## Sus scrofa XP_020926968.1 (mitochondrial import receptor subunit TOM70)

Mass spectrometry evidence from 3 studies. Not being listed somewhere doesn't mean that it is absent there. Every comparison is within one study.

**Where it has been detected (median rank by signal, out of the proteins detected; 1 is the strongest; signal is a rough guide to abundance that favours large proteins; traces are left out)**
* heart  rank 550 of 1300 (2 studies, 500 to 590)
* skeletal muscle (thigh)  rank 720 of 1700 (1 study)
* skeletal muscle (upper arm)  rank 690 of 1600 (1 study)
* skeletal muscle  rank 870 of 1800 (2 studies, 500 to 1200)
* muscle satellite cells  rank 1200 of 2700 (1 study)